**Mus musculus Eaf2 – ELL-associated factor 2 [Q91ZD6]**

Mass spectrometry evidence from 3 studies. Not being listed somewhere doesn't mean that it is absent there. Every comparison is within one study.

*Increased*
splenic CD23+ B cells from mice, purified and stimulated in vitro | TLR9 ligand added vs none, in wild-type B cells stimulated with anti-IgM and anti-CD40 | 4.7x (n=4)
splenic CD23+ B cells from mice, purified and stimulated in vitro | TLR9 ligand added vs none, in Rock1 knockout B cells stimulated with anti-IgM and anti-CD40 | 5.1x (n=4)

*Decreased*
splenic follicular B cells from mice, sorted and activated in culture with anti-IgM and IL-4 for 24 h | Myc knockout vs control | 330x (n=3)
sorted male germ cells from mouse testis | early pachytene vs zygotene spermatocytes | 5x (n=3)